Title: Gdi2 (Rab GDP dissociation inhibitor) in Cricetulus griseus [G3GR73]

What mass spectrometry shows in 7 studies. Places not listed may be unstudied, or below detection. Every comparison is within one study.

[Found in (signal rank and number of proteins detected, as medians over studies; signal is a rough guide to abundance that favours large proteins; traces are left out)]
• CHO-K1 cells — no. 110 of 3000 (5 studies, 61 to 350)
• CHO cells — no. 92 of 1100 (1 study)
• CHO-K1GS cells — no. 650 of 4700 (1 study)

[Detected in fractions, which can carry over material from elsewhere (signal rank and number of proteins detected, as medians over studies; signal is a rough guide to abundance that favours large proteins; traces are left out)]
• CHO cells, culture medium — no. 150 of 1400 (1 study)

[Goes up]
• non-antibody-producing CHO-K1GS cells grown in shake-flask culture; stationary phase (168 h) vs exponential growth phase (96 h): 1.5× (n=4)